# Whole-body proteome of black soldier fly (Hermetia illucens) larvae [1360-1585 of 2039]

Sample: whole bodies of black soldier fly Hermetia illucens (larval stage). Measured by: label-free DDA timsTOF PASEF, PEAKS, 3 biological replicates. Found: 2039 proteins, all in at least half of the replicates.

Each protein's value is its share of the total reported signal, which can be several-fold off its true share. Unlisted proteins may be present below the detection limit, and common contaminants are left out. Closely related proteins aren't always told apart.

| Id | Description | Share (ppm) | Found in |
| --- | --- | --- | --- |
| XP_037907579.1 | COPII coat assembly protein sec16-like | 0.62 | 2/3 |
| XP_037918820.1 | serine/arginine repetitive matrix protein 2 isoform X5 | 0.62 | 3/3 |
| XP_037918617.1 | tubulin beta-3 chain | 0.62 | 3/3 |
| XP_037908882.1 | facilitated trehalose transporter Tret1-2 homolog isoform X1 | 0.61 | 2/3 |
| XP_037923603.1 | glucose dehydrogenase | 0.61 | 3/3 |
| XP_037916694.1 | histone H2A-like | 0.61 | 3/3 |
| XP_037907129.1 | proteasome subunit beta type-7 | 0.61 | 2/3 |
| XP_037922210.1 | peptidoglycan-recognition protein LB-like | 0.61 | 3/3 |
| XP_037909735.1 | 4F2 cell-surface antigen heavy chain isoform X5 | 0.6 | 3/3 |
| XP_037912813.1 | dnaJ homolog shv | 0.6 | 3/3 |
| XP_037926239.1 | PI-stichotoxin-She2a-like | 0.6 | 2/3 |
| XP_037920296.1 | pupal cuticle protein Edg-78E-like | 0.6 | 3/3 |
| XP_037911094.1 | ras suppressor protein 1 | 0.59 | 3/3 |
| XP_037907141.1 | ero1-like protein | 0.59 | 3/3 |
| XP_037917378.1 | zinc metalloproteinase nas-15-like | 0.59 | 3/3 |
| XP_037904879.1 | anion exchange protein 3 isoform X6 | 0.59 | 3/3 |
| XP_037916550.1 | 2-acylglycerol O-acyltransferase 1-like | 0.58 | 3/3 |
| XP_037915957.1 | procathepsin L-like | 0.58 | 3/3 |
| XP_037922195.1 | uncharacterized protein LOC119658684 | 0.58 | 3/3 |
| XP_037925636.1 | vacuolar protein sorting-associated protein 29 | 0.58 | 3/3 |
| XP_037911993.1 | protein aubergine | 0.57 | 3/3 |
| XP_037903338.1 | uncharacterized protein LOC119646809 | 0.57 | 3/3 |
| XP_037904108.1 | uncharacterized protein LOC119647283 isoform X1 | 0.57 | 3/3 |
| XP_037904386.1 | calphotin-like | 0.57 | 2/3 |
| XP_037924896.1 | transmembrane emp24 domain-containing protein eca | 0.57 | 2/3 |
| XP_037911986.1 | fibrillin-2-like | 0.57 | 3/3 |
| XP_037919931.1 | peptidoglycan-recognition protein 1-like isoform X2 | 0.56 | 3/3 |
| XP_037923878.1 | DNA damage-binding protein 1 | 0.56 | 3/3 |
| XP_037915538.1 | uroporphyrinogen decarboxylase isoform X2 | 0.56 | 3/3 |
| XP_037920980.1 | sphingomyelin phosphodiesterase-like | 0.55 | 3/3 |
| XP_037918291.1 | alpha-actinin sarcomeric isoform X2 | 0.55 | 3/3 |
| XP_037923477.1 | pyruvate dehydrogenase (acetyl-transferring) kinase mitochondrial isoform X2 | 0.55 | 2/3 |
| XP_037912876.1 | protein tyrosine phosphatase type IVA 1 | 0.54 | 3/3 |
| XP_037909701.1 | myosin heavy chain muscle isoform X7 | 0.54 | 3/3 |
| XP_037907243.1 | ribosomal L1 domain-containing protein CG13096-like | 0.54 | 3/3 |
| XP_037913385.1 | ninjurin-2-like isoform X2 | 0.54 | 3/3 |
| XP_037909421.1 | carnitine O-palmitoyltransferase 1 liver isoform isoform X2 | 0.53 | 3/3 |
| XP_037922868.1 | uncharacterized protein LOC119659040 | 0.53 | 3/3 |
| XP_037921951.1 | proteasome activator complex subunit 4B-like isoform X2 | 0.53 | 3/3 |
| XP_037918854.1 | mannosyl-oligosaccharide alpha-1 2-mannosidase IA isoform X1 | 0.52 | 2/3 |
| XP_037916853.1 | spondin-1 isoform X2 | 0.52 | 3/3 |
| XP_037910882.1 | cytochrome c oxidase subunit 6C | 0.52 | 2/3 |
| XP_037921011.1 | V-type proton ATPase subunit S1 | 0.51 | 3/3 |
| XP_037919393.1 | uncharacterized protein LOC119656824 isoform X1 | 0.51 | 3/3 |
| XP_037919952.1 | farnesol dehydrogenase-like | 0.51 | 3/3 |
| XP_037902711.1 | pancreatic triacylglycerol lipase-like | 0.51 | 3/3 |
| XP_037919897.1 | myrosinase 1-like | 0.51 | 2/3 |
| XP_037915565.1 | inositol-3-phosphate synthase | 0.51 | 3/3 |
| XP_037907672.1 | 1 5-anhydro-D-fructose reductase-like isoform X3 | 0.51 | 3/3 |
| XP_037910379.1 | cartilage oligomeric matrix protein isoform X2 | 0.5 | 2/3 |
| XP_037921750.1 | probable cytochrome P450 12d1 proximal mitochondrial isoform X5 | 0.5 | 3/3 |
| XP_037923075.1 | ubiquitin-like modifier-activating enzyme ATG7 | 0.5 | 3/3 |
| XP_037919604.1 | ATP-dependent RNA helicase me31b | 0.5 | 3/3 |
| XP_037919498.1 | nucleolar GTP-binding protein 1 | 0.5 | 3/3 |
| XP_037923513.1 | antichymotrypsin-2-like isoform X5 | 0.49 | 3/3 |
| XP_037917078.1 | glucose dehydrogenase | 0.49 | 3/3 |
| XP_037903118.1 | elongin-B | 0.49 | 3/3 |
| XP_037916850.1 | protein farnesyltransferase/geranylgeranyltransferase type-1 subunit alpha | 0.49 | 3/3 |
| XP_037917298.1 | cytochrome b-c1 complex subunit 9 | 0.49 | 3/3 |
| XP_037925296.1 | ubiquitin carboxyl-terminal hydrolase 7 | 0.49 | 3/3 |
| XP_037915464.1 | protein ROP isoform X2 | 0.49 | 3/3 |
| XP_037912817.1 | translocation protein SEC62 isoform X2 | 0.49 | 3/3 |
| XP_037910913.1 | uncharacterized protein LOC119651398 | 0.48 | 3/3 |
| XP_037916126.1 | fatty-acid amide hydrolase 2-like | 0.48 | 3/3 |
| XP_037910455.1 | heterogeneous nuclear ribonucleoprotein 27C | 0.47 | 3/3 |
| XP_037902534.1 | probable cytochrome P450 12a5 mitochondrial | 0.47 | 3/3 |
| XP_037906384.1 | NADH dehydrogenase [ubiquinone] 1 alpha subcomplex subunit 5 | 0.47 | 2/3 |
| XP_037925053.1 | phosphatidylinositol-binding clathrin assembly protein LAP isoform X17 | 0.47 | 2/3 |
| XP_037909899.1 | probable phosphorylase b kinase regulatory subunit beta isoform X4 | 0.47 | 3/3 |
| XP_037919756.1 | FK506-binding protein 59 isoform X2 | 0.47 | 2/3 |
| XP_037906481.1 | cuticle protein 16.5-like | 0.47 | 3/3 |
| XP_037917324.1 | trypsin beta-like | 0.47 | 3/3 |
| XP_037921736.1 | probable cytochrome P450 304a1 | 0.46 | 3/3 |
| XP_037919970.1 | pupal cuticle protein Edg-78E-like | 0.46 | 3/3 |
| XP_037910919.1 | probable multidrug resistance-associated protein lethal(2)03659 isoform X2 | 0.46 | 3/3 |
| XP_037919578.1 | histone-lysine N-methyltransferase H3 lysine-79 specific-like | 0.46 | 3/3 |
| XP_037902687.1 | pupal cuticle protein 27 isoform X3 | 0.46 | 3/3 |
| XP_037923378.1 | uncharacterized protein LOC119659389 | 0.45 | 3/3 |
| XP_037921159.1 | probable isoaspartyl peptidase/L-asparaginase CG7860 | 0.45 | 3/3 |
| XP_037927031.1 | PTB domain-containing adapter protein ced-6 | 0.45 | 3/3 |
| XP_037912890.1 | probable low-specificity L-threonine aldolase 2 | 0.45 | 3/3 |
| XP_037910181.1 | reticulon-4-interacting protein 1 mitochondrial | 0.45 | 3/3 |
| XP_037902668.1 | sorting nexin-2 | 0.45 | 2/3 |
| XP_037924450.1 | 14-3-3 protein zeta isoform X1 | 0.44 | 2/3 |
| XP_037912556.1 | short-chain specific acyl-CoA dehydrogenase mitochondrial-like | 0.44 | 3/3 |
| XP_037904952.1 | cuticle protein 21-like | 0.44 | 3/3 |
| XP_037924946.1 | tripeptidyl-peptidase 2 | 0.44 | 3/3 |
| XP_037915817.1 | galectin-4-like | 0.44 | 3/3 |
| XP_037906031.1 | uncharacterized protein LOC119648374 isoform X2 | 0.43 | 2/3 |
| XP_037923061.1 | general vesicular transport factor p115 | 0.43 | 3/3 |
| XP_037920314.1 | cell wall protein DAN4 isoform X2 | 0.43 | 3/3 |
| XP_037923220.1 | endocuticle structural glycoprotein SgAbd-4 | 0.43 | 2/3 |
| XP_037916608.1 | lysozyme 1-like | 0.43 | 3/3 |
| XP_037912917.1 | zinc carboxypeptidase-like | 0.43 | 3/3 |
| XP_037912411.1 | mitochondrial fission 1 protein isoform X2 | 0.43 | 2/3 |
| XP_037904863.1 | RING finger protein nhl-1 isoform X3 | 0.43 | 3/3 |
| XP_037910738.1 | putative defense protein 2 | 0.43 | 3/3 |
| XP_037907681.1 | uncharacterized protein LOC119649465 isoform X19 | 0.42 | 2/3 |
| XP_037916036.1 | acid phosphatase type 7 isoform X2 | 0.42 | 2/3 |
| XP_037917593.1 | facilitated trehalose transporter Tret1-like | 0.42 | 3/3 |
| XP_037910334.1 | sodium/potassium-transporting ATPase subunit beta-1 | 0.42 | 3/3 |
| XP_037921544.1 | protein spaetzle-like isoform X1 | 0.42 | 3/3 |
| XP_037915938.1 | beta-1 3-glucan-binding protein-like | 0.42 | 3/3 |
| XP_037916715.1 | UDP-glucosyltransferase 2-like | 0.42 | 3/3 |
| XP_037907759.1 | transmembrane emp24 domain-containing protein 6 | 0.42 | 3/3 |
| XP_037914490.1 | golgin subfamily A member 2 | 0.41 | 3/3 |
| XP_037903010.1 | juvenile hormone epoxide hydrolase 1-like | 0.41 | 3/3 |
| XP_037904288.1 | Golgi apparatus protein 1 isoform X2 | 0.41 | 3/3 |
| XP_037903649.1 | uncharacterized protein LOC119646997 isoform X2 | 0.41 | 3/3 |
| XP_037914938.1 | alpha-amylase A-like isoform X2 | 0.41 | 2/3 |
| XP_037904703.1 | uncharacterized protein LOC119647691 | 0.41 | 3/3 |
| XP_037924895.1 | DDRGK domain-containing protein 1 | 0.4 | 3/3 |
| XP_037926957.1 | ATPase ASNA1 homolog | 0.4 | 3/3 |
| XP_037907412.1 | tumor susceptibility gene 101 protein | 0.4 | 2/3 |
| XP_037923756.1 | RNA transcription translation and transport factor protein | 0.4 | 3/3 |
| XP_037908461.1 | dehydrogenase/reductase SDR family member 4-like | 0.4 | 3/3 |
| XP_037913493.1 | uncharacterized protein LOC119653077 | 0.4 | 3/3 |
| XP_037906542.1 | UBX domain-containing protein 4 | 0.4 | 3/3 |
| XP_037920601.1 | tropomodulin isoform X5 | 0.4 | 2/3 |
| XP_037911734.1 | uveal autoantigen with coiled-coil domains and ankyrin repeats protein | 0.4 | 3/3 |
| XP_037911994.1 | uncharacterized protein LOC119652126 | 0.39 | 3/3 |
| XP_037920826.1 | 28 kDa ribonucleoprotein chloroplastic | 0.39 | 3/3 |
| XP_037924493.1 | twinfilin | 0.39 | 3/3 |
| XP_037918983.1 | programmed cell death protein 4 | 0.39 | 2/3 |
| XP_037926457.1 | protein FAM151B isoform X3 | 0.39 | 2/3 |
| XP_037916058.1 | beta-1 3-glucan-binding protein-like isoform X2 | 0.39 | 3/3 |
| XP_037912659.1 | elongation factor Ts mitochondrial | 0.39 | 2/3 |
| XP_037915581.1 | activator of 90 kDa heat shock protein ATPase homolog 1 | 0.39 | 3/3 |
| XP_037913315.1 | protein yellow-like | 0.39 | 3/3 |
| XP_037927010.1 | protein PTCD3 homolog mitochondrial | 0.39 | 3/3 |
| XP_037910493.1 | non-lysosomal glucosylceramidase isoform X1 | 0.39 | 2/3 |
| XP_037906982.1 | 'rRNA 2''-O-methyltransferase fibrillarin | 0.39 | 3/3 |
| XP_037920961.1 | SUMO-conjugating enzyme UBC9-B | 0.38 | 2/3 |
| XP_037921248.1 | CD109 antigen-like isoform X17 | 0.38 | 3/3 |
| XP_037912898.1 | zinc carboxypeptidase-like | 0.38 | 3/3 |
| XP_037921546.1 | protein spaetzle-like isoform X3 | 0.38 | 3/3 |
| XP_037913419.1 | dynamin-1-like protein isoform X2 | 0.38 | 3/3 |
| XP_037905850.1 | bax inhibitor 1 | 0.38 | 3/3 |
| XP_037909738.1 | interferon-related developmental regulator 2 | 0.38 | 3/3 |
| XP_037922759.1 | uncharacterized protein LOC119658958 | 0.38 | 3/3 |
| XP_037917367.1 | zinc metalloproteinase nas-6-like isoform X2 | 0.38 | 3/3 |
| XP_037924779.1 | queuosine salvage protein | 0.37 | 3/3 |
| XP_037908003.1 | trypsin-like | 0.37 | 2/3 |
| XP_037919884.1 | probable methylcrotonoyl-CoA carboxylase beta chain mitochondrial | 0.37 | 3/3 |
| XP_037924817.1 | glycine N-methyltransferase-like | 0.37 | 3/3 |
| XP_037907675.1 | aldo-keto reductase family 1 member B1-like | 0.37 | 3/3 |
| XP_037903042.1 | 3-hydroxyacyl-CoA dehydrogenase type-2 | 0.37 | 3/3 |
| XP_037910991.1 | putative E3 ubiquitin-protein ligase LIN | 0.37 | 3/3 |
| XP_037911145.1 | 'bis(5''-nucleosyl)-tetraphosphatase [asymmetrical] | 0.36 | 3/3 |
| XP_037922491.1 | ubiquitin-conjugating enzyme E2 G1 | 0.36 | 2/3 |
| XP_037924358.1 | probable salivary secreted peptide | 0.36 | 3/3 |
| XP_037903287.1 | uncharacterized protein LOC119646773 | 0.36 | 3/3 |
| XP_037912986.1 | cuticle protein 21-like | 0.36 | 3/3 |
| XP_037902864.1 | beta-ureidopropionase | 0.36 | 3/3 |
| XP_037908574.1 | early nodulin-75-like | 0.36 | 3/3 |
| XP_037919807.1 | uncharacterized protein LOC119657119 | 0.36 | 3/3 |
| XP_037923802.1 | probable fatty acid-binding protein | 0.35 | 3/3 |
| XP_037926613.1 | juvenile hormone epoxide hydrolase 1-like isoform X1 | 0.35 | 3/3 |
| XP_037922776.1 | leucine-rich repeat serine/threonine-protein kinase 1 | 0.35 | 2/3 |
| XP_037923453.1 | protein RRP5 homolog | 0.35 | 3/3 |
| XP_037906386.1 | venom dipeptidyl peptidase 4 isoform X2 | 0.35 | 3/3 |
| XP_037912724.1 | cytochrome P450 9e2-like | 0.35 | 3/3 |
| XP_037910650.1 | uncharacterized protein LOC119651243 | 0.35 | 2/3 |
| XP_037924398.1 | uncharacterized protein LOC119660093 | 0.34 | 3/3 |
| XP_037921970.1 | ER membrane protein complex subunit 1 isoform X2 | 0.34 | 3/3 |
| XP_037909809.1 | dnaJ protein homolog 1 | 0.34 | 3/3 |
| XP_037911997.1 | protein G12-like | 0.34 | 3/3 |
| XP_037923714.1 | mucin-3A-like | 0.34 | 3/3 |
| XP_037907682.1 | 1 5-anhydro-D-fructose reductase-like | 0.34 | 3/3 |
| XP_037907605.1 | protein henna | 0.34 | 3/3 |
| XP_037906232.1 | transmembrane protease serine 9-like | 0.34 | 3/3 |
| XP_037914722.1 | reticulon-1 isoform X2 | 0.34 | 3/3 |
| XP_037919940.1 | glutathione S-transferase theta-1-like | 0.34 | 3/3 |
| XP_037925148.1 | nuclear protein localization protein 4 homolog | 0.34 | 3/3 |
| XP_037911332.1 | probable salivary secreted peptide | 0.34 | 3/3 |
| XP_037904918.1 | transportin-1 isoform X1 | 0.33 | 3/3 |
| XP_037916840.1 | glycerol kinase | 0.33 | 3/3 |
| XP_037926733.1 | nascent polypeptide-associated complex subunit alpha | 0.33 | 3/3 |
| XP_037920180.1 | integumentary mucin C.1-like | 0.33 | 3/3 |
| XP_037909047.1 | heat shock protein 27-like isoform X2 | 0.33 | 2/3 |
| XP_037912781.1 | annexin B10-like | 0.33 | 3/3 |
| XP_037918211.1 | general odorant-binding protein 99a-like isoform X2 | 0.33 | 3/3 |
| XP_037913899.1 | farnesol dehydrogenase-like | 0.33 | 3/3 |
| XP_037908372.1 | insulin-like growth factor-binding protein complex acid labile subunit | 0.33 | 3/3 |
| XP_037903383.1 | pancreatic triacylglycerol lipase-like | 0.33 | 3/3 |
| XP_037904022.1 | acidic leucine-rich nuclear phosphoprotein 32 family member A isoform X1 | 0.33 | 2/3 |
| XP_037913302.1 | phenylalanine--tRNA ligase alpha subunit | 0.32 | 3/3 |
| XP_037923405.1 | 2-oxoisovalerate dehydrogenase subunit alpha mitochondrial | 0.32 | 3/3 |
| XP_037915645.1 | serine/threonine-protein kinase Genghis Khan isoform X3 | 0.32 | 2/3 |
| XP_037918064.1 | mitochondrial import inner membrane translocase subunit Tim8 | 0.32 | 2/3 |
| XP_037907024.1 | sulfide:quinone oxidoreductase mitochondrial | 0.32 | 3/3 |
| XP_037904247.1 | RNA-binding protein lark | 0.32 | 3/3 |
| XP_037913011.1 | probable cytochrome P450 6a23 | 0.32 | 3/3 |
| XP_037911265.1 | methionine aminopeptidase 1 | 0.31 | 3/3 |
| XP_037910605.1 | pyrroline-5-carboxylate reductase-like | 0.31 | 3/3 |
| XP_037911135.1 | uncharacterized protein LOC119651572 | 0.31 | 3/3 |
| XP_037902744.1 | UDP-glycosyltransferase UGT5-like isoform X1 | 0.31 | 3/3 |
| XP_037904576.1 | peptide methionine sulfoxide reductase isoform X3 | 0.31 | 3/3 |
| XP_037920265.1 | uncharacterized protein LOC119657434 isoform X1 | 0.31 | 3/3 |
| XP_037903064.1 | cytochrome P450 6A1-like | 0.31 | 3/3 |
| XP_037922949.1 | sorbitol dehydrogenase-like | 0.31 | 3/3 |
| XP_037904193.1 | dolichyl-diphosphooligosaccharide--protein glycosyltransferase subunit DAD1 | 0.3 | 2/3 |
| XP_037909642.1 | peroxiredoxin-6 isoform X3 | 0.3 | 3/3 |
| XP_037918276.1 | actin-related protein 2/3 complex subunit 5 | 0.3 | 2/3 |
| XP_037918804.1 | glutamate dehydrogenase mitochondrial isoform X1 | 0.3 | 3/3 |
| XP_037924500.1 | stromal cell-derived factor 2 | 0.3 | 3/3 |
| XP_037909354.1 | papilin isoform X4 | 0.3 | 2/3 |
| XP_037925635.1 | cytochrome P450 6A1-like | 0.3 | 3/3 |
| XP_037924271.1 | eukaryotic translation initiation factor 1A X-chromosomal | 0.3 | 3/3 |
| XP_037919015.1 | AP-1 complex subunit gamma-1 isoform X5 | 0.3 | 3/3 |
| XP_037926368.1 | uncharacterized protein LOC119661216 | 0.3 | 3/3 |
| XP_037923388.1 | protein eiger isoform X2 | 0.29 | 3/3 |
| XP_037922904.1 | probable cytochrome P450 28d1 | 0.29 | 3/3 |
| XP_037924528.1 | ADP-ribose glycohydrolase ARH3-like isoform X2 | 0.29 | 2/3 |
| XP_037920901.1 | FAST kinase domain-containing protein 4 | 0.29 | 3/3 |
| XP_037920889.1 | short-chain-enoyl-CoA hydratase-like | 0.29 | 3/3 |
| XP_037918846.1 | protein arginine N-methyltransferase 1-B | 0.29 | 3/3 |
| XP_037906989.1 | nucleolar protein dao-5 isoform X2 | 0.29 | 3/3 |
| XP_037920350.1 | major royal jelly protein 1 | 0.29 | 3/3 |
| XP_037921746.1 | cytochrome P450 CYP12A2-like isoform X1 | 0.29 | 3/3 |
| XP_037919392.1 | uncharacterized protein LOC119656823 isoform X2 | 0.29 | 3/3 |
| XP_037915825.1 | long-chain fatty acid transport protein 4 isoform X1 | 0.29 | 2/3 |
| XP_037915413.1 | UDP-glycosyltransferase UGT5 | 0.29 | 3/3 |
| XP_037923456.1 | ADP-ribosylation factor-like protein 8 | 0.29 | 3/3 |
| XP_037911114.1 | uncharacterized protein LOC119651550 | 0.29 | 3/3 |
| XP_037905693.1 | probable aminoacyl tRNA synthase complex-interacting multifunctional protein 2 isoform X2 | 0.28 | 2/3 |